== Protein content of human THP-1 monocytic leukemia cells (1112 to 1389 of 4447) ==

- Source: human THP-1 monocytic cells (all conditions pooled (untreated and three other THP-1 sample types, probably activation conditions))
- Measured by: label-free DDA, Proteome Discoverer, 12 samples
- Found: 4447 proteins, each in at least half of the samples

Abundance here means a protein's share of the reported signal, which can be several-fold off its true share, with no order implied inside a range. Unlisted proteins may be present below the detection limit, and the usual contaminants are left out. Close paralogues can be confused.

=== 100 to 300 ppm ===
Lysophosphatidylserine lipase ABHD12 (ABHD12); Complex I assembly factor ACAD9, mitochondrial (ACAD9); Cytosolic acyl coenzyme A thioester hydrolase (ACOT7); Low molecular weight phosphotyrosine protein phosphatase (ACP1); AP-2 complex subunit alpha-2 (AP2A2); Tyrosine-protein kinase BTK (BTK); Clathrin light chain A (CLTA); Cleavage and polyadenylation specificity factor subunit 6 (CPSF6); Cold shock domain-containing protein E1 (CSDE1).
Protein CutA (CUTA); DnaJ homolog subfamily A member 1 (DNAJA1); DnaJ homolog subfamily C member 7 (DNAJC7); Deoxyuridine 5'-triphosphate nucleotidohydrolase, mitochondrial (DUT); Translation initiation factor eIF2B subunit alpha (EIF2B1); Eukaryotic translation initiation factor 2 subunit 2 (EIF2S2); Eukaryotic translation initiation factor 3 subunit I (EIF3I); Filamin-B (FLNB); 1,4-alpha-glucan-branching enzyme (GBE1).
Glutamine--fructose-6-phosphate aminotransferase [isomerizing] 1 (GFPT1); Transmembrane glycoprotein NMB (GPNMB); GrpE protein homolog 1, mitochondrial (GRPEL1); Transcription initiation factor IIB (GTF2B); Signal peptide peptidase (HM13); Interferon regulatory factor 5 (IRF5); KH domain-containing, RNA-binding, signal transduction-associated protein 1 (KHDRBS1); Lysophospholipase-like protein 1 (LYPLAL1); Unconventional myosin-VI (MYO6).
Neutrophil cytosol factor 4 (NCF4); NADH dehydrogenase [ubiquinone] 1 beta subcomplex subunit 10 (NDUFB10); Glycylpeptide N-tetradecanoyltransferase 1 (NMT1); BOS complex subunit NOMO2 (NOMO2); GTPase NRas (NRAS); Phosphoenolpyruvate carboxykinase [GTP], mitochondrial (PCK2); Glycerol-3-phosphate phosphatase (PGP); DNA-directed RNA polymerase II subunit RPB2 (POLR2B); Peptidyl-prolyl cis-trans isomerase E (PPIE).
Serine/threonine-protein phosphatase 6 catalytic subunit (PPP6C); cAMP-dependent protein kinase type I-alpha regulatory subunit (PRKAR1A); Protein kinase C delta type (PRKCD); N-acetyltaurine hydrolase (PTER); Transcriptional regulator protein Pur-beta (PURB); Rab GTPase-activating protein 1-like (RABGAP1L); Geranylgeranyl transferase type-2 subunit alpha (RABGGTA); Ran GTPase-activating protein 1 (RANGAP1); Regulator of microtubule dynamics protein 1 (RMDN1).
Ribonuclease H2 subunit A (RNASEH2A); Structural maintenance of chromosomes protein 2 (SMC2); Small nuclear ribonucleoprotein Sm D1 (SNRPD1); NHP2-like protein 1 (SNU13); Translocon-associated protein subunit delta (SSR4); Syntaxin-binding protein 2 (STXBP2); Succinate--CoA ligase [ADP/GDP-forming] subunit alpha, mitochondrial (SUCLG1); Succinate--CoA ligase [GDP-forming] subunit beta, mitochondrial (SUCLG2); Transducin beta-like protein 2 (TBL2).
Mitochondrial import receptor subunit TOM40 homolog (TOMM40); Ubiquitin-like domain-containing CTD phosphatase 1 (UBLCP1); Vesicle-associated membrane protein 8 (VAMP8); WD repeat and FYVE domain-containing protein 1 (WDFY1).

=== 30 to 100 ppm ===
Aladin (AAAS); Abl interactor 1 (ABI1); 3-ketoacyl-CoA thiolase, mitochondrial (ACAA2); Short-chain specific acyl-CoA dehydrogenase, mitochondrial (ACADS); Cytoplasmic aconitate hydratase (ACO1); Acyl-coenzyme A thioesterase 2, mitochondrial (ACOT2); Actin-like protein 6A (ACTL6A); Disintegrin and metalloproteinase domain-containing protein 10 (ADAM10); Adhesion G protein-coupled receptor E5 (ADGRE5); ADP-dependent glucokinase (ADPGK); Alkyldihydroxyacetonephosphate synthase, peroxisomal (AGPS); RAC-alpha serine/threonine-protein kinase (AKT1); Aldehyde dehydrogenase family 16 member A1 (ALDH16A1); Annexin A7 (ANXA7); AP-3 complex subunit mu-1 (AP3M1); ADP-ribosylation factor 6 (ARF6); Rho guanine nucleotide exchange factor 6 (ARHGEF6); ADP-ribosylation factor-like protein 8A (ARL8A); Actin-related protein 2/3 complex subunit 5-like protein (ARPC5L); Argininosuccinate lyase (ASL); Ubiquitin-like protein ATG12 (ATG12); ATP synthase F(0) complex subunit e, mitochondrial (ATP5ME); Ataxin-10 (ATXN10); Ataxin-2-like protein (ATXN2L); Barrier-to-autointegration factor (BANF1); Apoptosis regulator BAX (BAX); Bridging integrator 2 (BIN2); BRI3-binding protein (BRI3BP).
Ribosome biogenesis protein BRX1 homolog (BRIX1); Transcription factor BTF3 homolog 4 (BTF3L4); CD109 antigen (CD109); Cyclin-dependent kinase 11B (CDK11B); Protein CDV3 homolog (CDV3); MICOS complex subunit MIC19 (CHCHD3); Clathrin light chain B (CLTB); Protein canopy homolog 2 (CNPY2); COP9 signalosome complex subunit 4 (COPS4); Cytochrome c oxidase subunit 6C (COX6C); Copine-3 (CPNE3); Cleavage and polyadenylation specificity factor subunit 1 (CPSF1); Cysteine-rich protein 1 (CRIP1); Casein kinase II subunit alpha (CSNK2A1); Casein kinase II subunit alpha' (CSNK2A2); Cullin-1 (CUL1); Cullin-3 (CUL3); Cullin-4A (CUL4A); NADH-cytochrome b5 reductase 1 (CYB5R1); Cytochrome b-245 light chain (CYBA); Cytochrome b-245 chaperone 1 (CYBC1); DAZ-associated protein 1 (DAZAP1); L-xylulose reductase (DCXR); ATP-dependent RNA helicase DDX42 (DDX42); Exosome complex exonuclease RRP44 (DIS3); DnaJ homolog subfamily B member 1 (DNAJB1); Dedicator of cytokinesis protein 8 (DOCK8); Destrin (DSTN).
Cytoplasmic dynein 1 heavy chain 1 (DYNC1H1); Dynein light chain 2, cytoplasmic (DYNLL2); Proteasome adapter and scaffold protein ECM29 (ECPAS); Enhancer of mRNA-decapping protein 4 (EDC4); Elongation factor 1-alpha 2 (EEF1A2); Eukaryotic translation initiation factor 2A (EIF2A); Eukaryotic translation initiation factor 4B (EIF4B); Eukaryotic translation initiation factor 5B (EIF5B); Engulfment and cell motility protein 1 (ELMO1); ERO1-like protein alpha (ERO1A); FAS-associated factor 1 (FAF1); Fatty acyl-CoA reductase 2 (FAR2); High affinity immunoglobulin epsilon receptor subunit gamma (FCER1G); Ferritin light chain (FTL); Far upstream element-binding protein 3 (FUBP3); Glutathione hydrolase 1 proenzyme (GGT1); GDH/6PGL endoplasmic bifunctional protein (H6PD); Host cell factor 1 (HCFC1); Heme-binding protein 2 (HEBP2); Adenosine 5'-monophosphoramidase HINT2 (HINT2); Hydroxymethylglutaryl-CoA lyase, mitochondrial (HMGCL); Heme oxygenase 1 (HMOX1); Histamine N-methyltransferase (HNMT); Insulin-degrading enzyme (IDE); Isocitrate dehydrogenase [NAD] subunit beta, mitochondrial (IDH3B); Isopentenyl-diphosphate Delta-isomerase 1 (IDI1); Interferon-induced 35 kDa protein (IFI35); Phosphatidylinositol 3,4,5-trisphosphate 5-phosphatase 2 (INPPL1).
IST1 homolog (IST1); Isovaleryl-CoA dehydrogenase, mitochondrial (IVD); Lysine-specific histone demethylase 1A (KDM1A); Ragulator complex protein LAMTOR2 (LAMTOR2); LEM domain-containing protein 2 (LEMD2); Mitochondrial proton/calcium exchanger protein (LETM1); LIM and senescent cell antigen-like-containing domain protein 1 (LIMS1); U6 snRNA-associated Sm-like protein LSm4 (LSM4); Putative RNA-binding protein Luc7-like 2 (LUC7L2); Acyl-protein thioesterase 2 (LYPLA2); Mesencephalic astrocyte-derived neurotrophic factor (MANF); Methionine--tRNA ligase, cytoplasmic (MARS1); Methionine adenosyltransferase 2 subunit beta (MAT2B); Protein MEMO1 (MEMO1); LRP chaperone MESD (MESD); Methionine aminopeptidase 1 (METAP1); Methionine aminopeptidase 2 (METAP2); Microsomal glutathione S-transferase 1 (MGST1); Large ribosomal subunit protein bL12m (MRPL12); mRNA turnover protein 4 homolog (MRTO4); Exosome RNA helicase MTR4 (MTREX); RNA cytidine acetyltransferase (NAT10); Neutrophil cytosol factor 2 (NCF2); BOS complex subunit NCLN (NCLN); NADH dehydrogenase [ubiquinone] flavoprotein 1, mitochondrial (NDUFV1); Adaptin ear-binding coat-associated protein 2 (NECAP2); Serine/threonine-protein kinase Nek7 (NEK7); Serine/threonine-protein kinase Nek9 (NEK9).
Protein Niban 2 (NIBAN2); Protein NipSnap homolog 2 (NIPSNAP2); Deaminated glutathione amidase (NIT1); Nucleoside diphosphate kinase 3 (NME3); NAD(P)H dehydrogenase [quinone] 1 (NQO1); Nucleobindin-1 (NUCB1); Nucleobindin-2 (NUCB2); Nuclear migration protein nudC (NUDC); NudC domain-containing protein 1 (NUDCD1); Nuclear pore membrane glycoprotein 210 (NUP210); Nuclear pore complex protein Nup98-Nup96 (NUP98); OCIA domain-containing protein 1 (OCIAD1); Dynamin-like GTPase OPA1, mitochondrial (OPA1); 5-oxoprolinase (OPLAH); Succinyl-CoA:3-ketoacid coenzyme A transferase 1, mitochondrial (OXCT1); Platelet-activating factor acetylhydrolase IB subunit beta (PAFAH1B1); Gamma-parvin (PARVG); Prenylcysteine oxidase 1-like (PCYOX1L); Choline-phosphate cytidylyltransferase A (PCYT1A); Programmed cell death protein 10 (PDCD10); Programmed cell death protein 5 (PDCD5); PDZ and LIM domain protein 5 (PDLIM5); Pyruvate dehydrogenase phosphatase regulatory subunit, mitochondrial (PDPR); Sister chromatid cohesion protein PDS5 homolog B (PDS5B); Prefoldin subunit 1 (PFDN1); Phosphatidylinositol 3-kinase regulatory subunit alpha (PIK3R1); Mitochondrial-processing peptidase subunit beta (PMPCB); DNA polymerase delta catalytic subunit (POLD1).
NADPH--cytochrome P450 reductase (POR); Guanine nucleotide-exchange factor SEC12 (PREB); cAMP-dependent protein kinase catalytic subunit alpha (PRKACA); Pre-mRNA-processing factor 40 homolog A (PRPF40A); Pre-mRNA-processing factor 6 (PRPF6); Pre-mRNA-processing-splicing factor 8 (PRPF8); PC4 and SFRS1-interacting protein (PSIP1); Proteasome subunit beta type-6 (PSMB6); Phosphatidylserine synthase 1 (PTDSS1); Tyrosine-protein phosphatase non-receptor type 1 (PTPN1); Transcriptional activator protein Pur-alpha (PURA); Ras-related protein Rab-31 (RAB31); Ras-related protein Ral-B (RALB); Ras-related protein Rap-2b (RAP2B); Histone-binding protein RBBP4 (RBBP4); RNA-binding protein 15 (RBM15); Protein RER1 (RER1); GTP-binding protein Rheb (RHEB); Chaperone Ric-8A (RIC8A); Rho-associated protein kinase 1 (ROCK1); RNA polymerase II-associated protein 3 (RPAP3); Ribosome production factor 2 homolog (RPF2); Small ribosomal subunit protein uS14 (RPS29); Small ribosomal subunit protein eS4, Y isoform 1 (RPS4Y1); RUN and FYVE domain-containing protein 1 (RUFY1); Sterile alpha motif domain-containing protein 9 (SAMD9); Sorting and assembly machinery component 50 homolog (SAMM50); Spliceosome associated factor 3, U4/U6 recycling protein (SART3).
Syntenin-1 (SDCBP); Serine dehydratase-like (SDSL); Protein SEC13 homolog (SEC13); Septin-9 (SEPTIN9); Small glutamine-rich tetratricopeptide repeat-containing protein alpha (SGTA); S-phase kinase-associated protein 1 (SKP1); Monocarboxylate transporter 4 (SLC16A3); Neutral amino acid transporter B(0) (SLC1A5); Mitochondrial dicarboxylate carrier (SLC25A10); Mitochondrial glutamate carrier 1 (SLC25A22); Zinc transporter 7 (SLC30A7); SRA stem-loop-interacting RNA-binding protein, mitochondrial (SLIRP); Structural maintenance of chromosomes protein 4 (SMC4); WD40 repeat-containing protein SMU1 (SMU1); Sorbitol dehydrogenase (SORD); Signal peptidase complex subunit 3 (SPCS3); Signal recognition particle subunit SRP54 (SRP54); Serine/arginine-rich splicing factor 10 (SRSF10); Translocon-associated protein subunit alpha (SSR1); Signal transducer and activator of transcription 2 (STAT2); Signal transducer and activator of transcription 6 (STAT6); Dolichyl-diphosphooligosaccharide--protein glycosyltransferase subunit STT3B (STT3B); Synaptophysin-like protein 1 (SYPL1); TBC1 domain family member 9B (TBC1D9B); Transcription factor A, mitochondrial (TFAM); Transferrin receptor protein 1 (TFRC); Thyroid hormone receptor-associated protein 3 (THRAP3); Mitochondrial import inner membrane translocase subunit TIM44 (TIMM44).
TIP41-like protein (TIPRL); Triokinase/FMN cyclase (TKFC); Transmembrane emp24 domain-containing protein 7 (TMED7); Tropomodulin-3 (TMOD3); Protein disulfide-isomerase TMX3 (TMX3); Mitochondrial import receptor subunit TOM22 homolog (TOMM22); Tumor protein D52 (TPD52); Transformer-2 protein homolog beta (TRA2B); Trafficking protein particle complex subunit 3 (TRAPPC3); Translocator protein (TSPO); Thioredoxin domain-containing protein 5 (TXNDC5); Splicing factor U2AF 35 kDa subunit (U2AF1); Splicing factor U2AF 65 kDa subunit (U2AF2); UDP-N-acetylhexosamine pyrophosphorylase-like protein 1 (UAP1L1); Ubiquitin-conjugating enzyme E2 D3 (UBE2D3); Ubiquitin carboxyl-terminal hydrolase isozyme L3 (UCHL3); Cytochrome b-c1 complex subunit 6, mitochondrial (UQCRH); Ubiquitin carboxyl-terminal hydrolase 5 (USP5); Ubiquitin carboxyl-terminal hydrolase 8 (USP8); Vesicle-associated membrane protein-associated protein B/C (VAPB); Prefoldin subunit 3 (VBP1); Vacuolar protein sorting-associated protein 11 homolog (VPS11); Methylosome protein WDR77 (WDR77); Zinc finger CCCH-type antiviral protein 1 (ZC3HAV1).